# Protein abundance in human Caco-2 colorectal cells used for SARS-CoV-2 infection, mock-infected and infected cells combined (1 to 272 of 4900)

Caco-2 is a human colorectal adenocarcinoma line that takes on enterocyte-like features. It is naturally permissive to SARS-CoV-2. Mock-infected and virus-infected cultures were profiled together.

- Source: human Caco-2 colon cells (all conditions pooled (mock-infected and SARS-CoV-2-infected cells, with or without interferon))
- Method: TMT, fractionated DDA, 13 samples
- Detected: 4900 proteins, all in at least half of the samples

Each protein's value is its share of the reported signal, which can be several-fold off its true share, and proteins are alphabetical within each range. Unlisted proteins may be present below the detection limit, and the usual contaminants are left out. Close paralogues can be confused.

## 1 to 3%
Neuroblast differentiation-associated protein AHNAK (AHNAK) [Q09666].

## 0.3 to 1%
Actin, cytoplasmic 1 (ACTB) [P60709]; Alpha-actinin-4 (ACTN4) [O43707]; Elongation factor 1-alpha 1 (EEF1A1/EEF1A1P5) [P68104]; Elongation factor 2 (EEF2) [P13639]; Alpha-enolase (ENO1) [P06733]; Filamin-A (FLNA) [P21333]; Filamin-B (FLNB) [O75369]; Glyceraldehyde-3-phosphate dehydrogenase (GAPDH) [P04406]; Heat shock protein HSP 90-beta (HSP90AB1) [P08238]; Endoplasmic reticulum chaperone BiP (HSPA5) [P11021]; Heat shock cognate 71 kDa protein (HSPA8) [P11142]; 60 kDa heat shock protein, mitochondrial (HSPD1) [P10809]; Keratin, type I cytoskeletal 18 (KRT18) [P05783]; Keratin, type I cytoskeletal 19 (KRT19) [P08727]; Keratin, type II cytoskeletal 8 (KRT8) [P05787].
Myosin-9 (MYH9) [P35579]; Protein disulfide-isomerase A3 (PDIA3) [P30101]; Pyruvate kinase PKM (PKM) [P14618]; Plectin (PLEC) [Q15149]; Spectrin alpha chain, non-erythrocytic 1 (SPTAN1) [Q13813]; Spectrin beta chain, non-erythrocytic 1 (SPTBN1) [Q01082]; Tubulin alpha-1B chain (TUBA1B) [P68363].

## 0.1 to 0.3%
3-ketoacyl-CoA thiolase, mitochondrial (ACAA2) [P42765]; Anterior gradient protein 2 homolog (AGR2) [O95994]; Adenosylhomocysteinase (AHCY) [P23526]; Delta-1-pyrroline-5-carboxylate synthase (ALDH18A1) [P54886]; Aldehyde dehydrogenase 1A1 (ALDH1A1) [P00352]; Fructose-bisphosphate aldolase A (ALDOA) [P04075]; Annexin A2 (ANXA2/ANXA2P2) [P07355]; Bifunctional purine biosynthesis protein ATIC (ATIC) [P31939]; Sodium/potassium-transporting ATPase subunit alpha-1 (ATP1A1) [P05023]; ATP synthase F(1) complex subunit alpha, mitochondrial (ATP5F1A) [P25705]; ATP synthase F(1) complex subunit beta, mitochondrial (ATP5F1B) [P06576]; Calmodulin-3 (CALM3/CALM2/CALM1) [P0DP25]; Calreticulin (CALR) [P27797]; Calnexin (CANX) [P27824]; T-complex protein 1 subunit beta (CCT2) [P78371]; T-complex protein 1 subunit gamma (CCT3) [P49368]; T-complex protein 1 subunit epsilon (CCT5) [P48643]; T-complex protein 1 subunit eta (CCT7) [Q99832]; T-complex protein 1 subunit theta (CCT8) [P50990]; Cadherin-17 (CDH17) [Q12864]; Cofilin-1 (CFL1) [P23528]; Cytoskeleton-associated protein 4 (CKAP4) [Q07065].
Cytoskeleton-associated protein 5 (CKAP5) [Q14008]; Creatine kinase B-type (CKB) [P12277]; Clathrin heavy chain 1 (CLTC) [Q00610]; Catenin alpha-1 (CTNNA1) [P35221]; Src substrate cortactin (CTTN) [Q14247]; Nucleolar RNA helicase 2 (DDX21) [Q9NR30]; Probable ATP-dependent RNA helicase DDX5 (DDX5) [P17844]; ATP-dependent RNA helicase A (DHX9) [Q08211]; Epididymis luminal protein 189 (DKFZp686J1372) [Q5HYB6]; Desmoplakin (DSP) [P15924]; Cytoplasmic dynein 1 heavy chain 1 (DYNC1H1) [Q14204]; Early endosome antigen 1 (EEA1) [Q15075]; Elongation factor 1-beta (EEF1B2) [P24534]; Bifunctional glutamate/proline--tRNA ligase (EPRS1) [P07814]; Ezrin (EZR) [P15311]; Fatty acid-binding protein 5 (FABP5) [Q01469]; Fatty acid synthase (FASN) [P49327]; Peptidyl-prolyl cis-trans isomerase FKBP4 (FKBP4) [Q02790]; Filamin-C (FLNC) [Q14315]; Fibronectin (FN1) [P02751]; Rab GDP dissociation inhibitor beta (GDI2) [P50395]; Golgi apparatus protein 1 (GLG1) [Q92896].
Glutamate dehydrogenase 1, mitochondrial (GLUD1/GLUD2) [P00367]; Glutathione S-transferase P (GSTP1) [P09211]; Histone H1.2 (H1-2) [P16403]; Histone H2B type 1-C/E/F/G/I (H2BC4/H2BC12/H2BC15/…) [P62807]; Histone H4 (H4C1) [P62805]; Trifunctional enzyme subunit alpha, mitochondrial (HADHA) [P40939]; Vigilin (HDLBP) [Q00341]; High mobility group protein B1 (HMGB1/HMGB1P1) [P09429]; Heterogeneous nuclear ribonucleoprotein A1 (HNRNPA1/HNRNPA1L2/HNRNPA1L3) [P09651]; Heterogeneous nuclear ribonucleoproteins A2/B1 (HNRNPA2B1) [P22626]; Heterogeneous nuclear ribonucleoprotein A3 (HNRNPA3) [P51991]; Heterogeneous nuclear ribonucleoproteins C1/C2 (HNRNPC) [P07910]; Heterogeneous nuclear ribonucleoprotein D0 (HNRNPD) [Q14103]; Heterogeneous nuclear ribonucleoprotein F (HNRNPF) [P52597]; Heterogeneous nuclear ribonucleoprotein M (HNRNPM) [P52272]; Heterogeneous nuclear ribonucleoprotein U (HNRNPU) [Q00839]; Heterogeneous nuclear ribonucleoprotein U-like protein 2 (HNRNPUL2) [Q1KMD3]; Heat shock protein HSP 90-alpha (HSP90AA1) [P07900]; Endoplasmin (HSP90B1) [P14625]; Heat shock 70 kDa protein 1B (HSPA1B/HSPA1A) [P0DMV9]; Heat shock 70 kDa protein 4 (HSPA4) [P34932]; Stress-70 protein, mitochondrial (HSPA9) [P38646].
Heat shock protein 105 kDa (HSPH1) [Q92598]; Hypoxia up-regulated protein 1 (HYOU1) [Q9Y4L1]; Isocitrate dehydrogenase [NADP] cytoplasmic (IDH1) [O75874]; Insulin-like growth factor 2 mRNA-binding protein 1 (IGF2BP1) [Q9NZI8]; Interleukin enhancer-binding factor 3 (ILF3) [Q12906]; MICOS complex subunit MIC60 (IMMT) [Q16891]; Inosine-5'-monophosphate dehydrogenase 2 (IMPDH2) [P12268]; Ras GTPase-activating-like protein IQGAP1 (IQGAP1) [P46940]; Kinesin-1 heavy chain (KIF5B) [P33176]; L-lactate dehydrogenase A chain (LDHA) [P00338]; L-lactate dehydrogenase B chain (LDHB) [P07195]; Prelamin-A/C (LMNA) [P02545]; Lamin-B1 (LMNB1) [P20700]; Leucine-rich PPR motif-containing protein, mitochondrial (LRPPRC) [P42704]; Microtubule-associated protein 4 (MAP4) [P27816]; Matrin-3 (MATR3) [P43243]; Malate dehydrogenase, mitochondrial (MDH2) [P40926]; Proliferation marker protein Ki-67 (MKI67) [P46013]; C-1-tetrahydrofolate synthase, cytoplasmic (MTHFD1) [P11586]; Myosin-14 (MYH14) [Q7Z406]; Nucleolin (NCL) [P19338]; Nucleoside diphosphate kinase B (NME2) [P22392].
Nucleophosmin (NPM1) [P06748]; Protein disulfide-isomerase (P4HB) [P07237]; Proliferation-associated protein 2G4 (PA2G4) [Q9UQ80]; Polyadenylate-binding protein 1 (PABPC1/PABPC3) [P11940]; Poly [ADP-ribose] polymerase 1 (PARP1) [P09874]; Protein disulfide-isomerase A4 (PDIA4) [P13667]; Phosphoglycerate mutase 1 (PGAM1) [P18669]; Phosphoglycerate kinase 1 (PGK1) [P00558]; D-3-phosphoglycerate dehydrogenase (PHGDH) [O43175]; Plastin-3 (PLS3) [P13797]; Inorganic pyrophosphatase (PPA1) [Q15181]; Peptidyl-prolyl cis-trans isomerase A (PPIA) [P62937]; Peptidyl-prolyl cis-trans isomerase B (PPIB) [P23284]; Peroxiredoxin-1 (PRDX1) [Q06830]; Peroxiredoxin-6 (PRDX6) [P30041]; DNA-dependent protein kinase catalytic subunit (PRKDC) [P78527]; 26S proteasome regulatory subunit 6A (PSMC3) [P17980]; GTP-binding nuclear protein Ran (RAN) [P62826]; E3 SUMO-protein ligase RanBP2 (RANBP2) [P49792]; Replicase polyprotein 1ab (rep) [P0DTD1] from Severe acute respiratory syndrome coronavirus 2; Large ribosomal subunit protein uL1 (RPL10A) [P62906]; Large ribosomal subunit protein uL3 (RPL3) [P39023].
Large ribosomal subunit protein uL4 (RPL4) [P36578]; Small ribosomal subunit protein eS1 (RPS3A) [P61247]; Small ribosomal subunit protein eS4, X isoform (RPS4X) [P62701]; Small ribosomal subunit protein uS2 (RPSA) [P08865]; Ribosome-binding protein 1 (RRBP1) [Q9P2E9]; Spike glycoprotein (S) [P0DTC2] from Severe acute respiratory syndrome coronavirus 2; Serpin H1 (SERPINH1) [P50454]; Splicing factor, proline- and glutamine-rich (SFPQ) [P23246]; Structural maintenance of chromosomes protein 1A (SMC1A) [Q14683]; Structural maintenance of chromosomes protein 3 (SMC3) [Q9UQE7]; Staphylococcal nuclease domain-containing protein 1 (SND1) [Q7KZF4]; U5 small nuclear ribonucleoprotein 200 kDa helicase (SNRNP200) [O75643]; Lupus La protein (SSB) [P05455]; Stress-induced-phosphoprotein 1 (STIP1) [P31948]; Heterogeneous nuclear ribonucleoprotein Q (SYNCRIP) [O60506]; Transgelin (TAGLN) [Q01995]; Transgelin-2 (TAGLN2) [P37802]; Transketolase (TKT) [P29401]; Talin-1 (TLN1) [Q9Y490]; Lamina-associated polypeptide 2, isoform alpha (TMPO) [P42166]; DNA topoisomerase 1 (TOP1) [P11387]; Triosephosphate isomerase (TPI1) [P60174].
Nucleoprotein TPR (TPR) [P12270]; Transcription intermediary factor 1-beta (TRIM28) [Q13263]; Tubulin beta-4B chain (TUBB4B) [P68371]; Elongation factor Tu, mitochondrial (TUFM) [P49411]; Ubiquitin-like modifier-activating enzyme 1 (UBA1) [P22314]; UDP-glucose 6-dehydrogenase (UGDH) [O60701]; Vinculin (VCL) [P18206]; Transitional endoplasmic reticulum ATPase (VCP) [P55072]; Non-selective voltage-gated ion channel VDAC1 (VDAC1) [P21796]; Villin-1 (VIL1) [P09327]; X-ray repair cross-complementing protein 6 (XRCC6) [P12956]; 14-3-3 protein epsilon (YWHAE) [P62258]; 14-3-3 protein zeta/delta (YWHAZ) [P63104].

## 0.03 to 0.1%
Alanine--tRNA ligase, cytoplasmic (AARS1) [P49588]; Acetyl-CoA acetyltransferase, mitochondrial (ACAT1) [P24752]; ATP-citrate synthase (ACLY) [P53396]; Aconitate hydratase, mitochondrial (ACO2) [Q99798]; Actin, alpha cardiac muscle 1 (ACTC1/ACTA1/ACTG2/…) [P68032]; Alpha-actinin-1 (ACTN1) [P12814]; Actin-related protein 3 (ACTR3) [P61158]; Aldehyde dehydrogenase, mitochondrial (ALDH2) [P05091]; Annexin A3 (ANXA3) [P12429]; Annexin A4 (ANXA4) [P09525]; DNA repair nuclease/redox regulator APEX1 (APEX1) [P27695]; Coatomer subunit delta (ARCN1) [P48444]; Calcyclin-binding protein (CACYBP) [Q9HB71]; Multifunctional protein CAD (CAD) [P27708]; Calumenin (CALU) [O43852]; Adenylyl cyclase-associated protein 1 (CAP1) [Q01518]; Calpastatin (CAST) [P20810]; Chromobox protein homolog 3 (CBX3) [Q13185]; T-complex protein 1 subunit delta (CCT4) [P50991].
Chromodomain-helicase-DNA-binding protein 4 (CHD4) [Q14839]; Cysteine and histidine-rich domain-containing protein 1 (CHORDC1) [Q9UHD1]; Chloride intracellular channel protein 1 (CLIC1) [O00299]; Catechol O-methyltransferase (COMT) [P21964]; Coatomer subunit alpha (COPA) [P53621]; Coatomer subunit gamma-1 (COPG1) [Q9Y678]; Cathepsin D (CTSD) [P07339]; ATP-dependent RNA helicase DDX1 (DDX1) [Q92499]; Probable ATP-dependent RNA helicase DDX46 (DDX46) [A0A0C4DG89]; Dihydrolipoyl dehydrogenase, mitochondrial (DLD) [P09622]; Dihydropyrimidinase-related protein 2 (DPYSL2) [Q16555]; Eukaryotic translation initiation factor 3 subunit A (EIF3A) [Q14152]; Eukaryotic translation initiation factor 3 subunit D (EIF3D) [O15371]; Eukaryotic translation initiation factor 4 gamma 1 (EIF4G1) [Q04637]; Eukaryotic translation initiation factor 5A-1 (EIF5A/EIF5AL1) [P63241]; Electron transfer flavoprotein subunit alpha, mitochondrial (ETFA) [P13804]; Fumarate hydratase, mitochondrial (FH) [P07954]; Neutral alpha-glucosidase AB (GANAB) [Q14697]; Glycine--tRNA ligase (GARS1) [P41250].
Trifunctional purine biosynthetic protein adenosine-3 (GART) [P22102]; Aspartate aminotransferase, mitochondrial (GOT2) [P00505]; Glucose-6-phosphate isomerase (GPI) [P06744]; Histone H2A type 1-J (H2AC14/H2AC12/H2AC11/…) [Q99878]; Hepatoma-derived growth factor (HDGF) [P51858]; Heterogeneous nuclear ribonucleoprotein A/B (HNRNPAB) [Q99729]; Heterogeneous nuclear ribonucleoprotein K (HNRNPK) [P61978]; Heterogeneous nuclear ribonucleoprotein L (HNRNPL) [P14866]; Heterogeneous nuclear ribonucleoprotein R (HNRNPR) [O43390]; Insulin-like growth factor 2 mRNA-binding protein 3 (IGF2BP3) [O00425]; Far upstream element-binding protein 2 (KHSRP) [Q92945]; Kinectin (KTN1) [Q86UP2]; Leucine-rich repeat-containing protein 59 (LRRC59) [Q96AG4]; Core histone macro-H2A.1 (MACROH2A1) [O75367]; Microtubule-associated protein RP/EB family member 1 (MAPRE1) [Q15691]; DNA replication licensing factor MCM2 (MCM2) [P49736]; DNA replication licensing factor MCM4 (MCM4) [P33991]; Myosin-10 (MYH10) [P35580]; Myoferlin (MYOF) [Q9NZM1].
Non-POU domain-containing octamer-binding protein (NONO) [Q15233]; Ornithine aminotransferase, mitochondrial (OAT) [P04181]; Bifunctional phosphoribosylaminoimidazole carboxylase/phosphoribosylaminoimidazole succinocarboxamide synthetase (PAICS) [P22234]; Poly(rC)-binding protein 1 (PCBP1) [Q15365]; Programmed cell death 6-interacting protein (PDCD6IP) [Q8WUM4]; Protein disulfide-isomerase A6 (PDIA6) [Q15084]; PDZ and LIM domain protein 1 (PDLIM1) [O00151]; Phosphatidylethanolamine-binding protein 1 (PEBP1) [P30086]; Profilin-1 (PFN1) [P07737]; Prohibitin 1 (PHB1) [P35232]; Perilipin-2 (PLIN2) [Q99541]; Perilipin-3 (PLIN3) [O60664]; Periplakin (PPL) [O60437]; Peroxiredoxin-5, mitochondrial (PRDX5) [P30044]; 26S proteasome regulatory subunit 8 (PSMC5) [P62195]; DNA repair protein RAD50 (RAD50) [Q92878]; Ran GTPase-activating protein 1 (RANGAP1) [P46060]; Radixin (RDX) [P35241]; Ribonuclease inhibitor (RNH1) [P13489].
Large ribosomal subunit protein uL22 (RPL17) [P18621]; Large ribosomal subunit protein uL14 (RPL23) [P62829]; Large ribosomal subunit protein uL18 (RPL5) [P46777]; Large ribosomal subunit protein uL30 (RPL7) [P18124]; Large ribosomal subunit protein eL8 (RPL7A) [P62424]; Large ribosomal subunit protein P2 (RPLP2) [P05387]; Dolichyl-diphosphooligosaccharide--protein glycosyltransferase subunit 1 (RPN1) [P04843]; Small ribosomal subunit protein eS12 (RPS12) [P25398]; Small ribosomal subunit protein uS5 (RPS2) [P15880]; Small ribosomal subunit protein eS6 (RPS6) [P62753]; Small ribosomal subunit protein eS7 (RPS7) [P62081]; Small ribosomal subunit protein eS8 (RPS8) [P62241]; Ribosomal L1 domain-containing protein 1 (RSL1D1) [O76021]; RuvB-like 2 (RUVBL2) [Q9Y230]; Electrogenic aspartate/glutamate antiporter SLC25A13, mitochondrial (SLC25A13) [Q9UJS0]; Structural maintenance of chromosomes protein 2 (SMC2) [O95347]; Structural maintenance of chromosomes protein 4 (SMC4) [Q9NTJ3]; Hsc70-interacting protein (ST13/ST13P5/ST13P4) [P50502]; Succinate--CoA ligase [GDP-forming] subunit beta, mitochondrial (SUCLG2) [Q96I99].
FACT complex subunit SPT16 (SUPT16H) [Q9Y5B9]; Transaldolase (TALDO1) [P37837]; T-complex protein 1 subunit alpha (TCP1) [P17987]; Translationally-controlled tumor protein (TPT1) [P13693]; Tubulin beta chain (TUBB) [P07437]; Thioredoxin (TXN) [P10599]; Non-selective voltage-gated ion channel VDAC2 (VDAC2) [P45880]; WD repeat-containing protein 1 (WDR1) [O75083]; X-ray repair cross-complementing protein 5 (XRCC5) [P13010].

Epithelial keratins 8, 18 and 19 rank high, together with desmoplakin and villin-1. This matches the intestinal epithelial, brush-border-forming character of Caco-2 cells. The viral nucleoprotein is among the top proteins because infected cultures are included.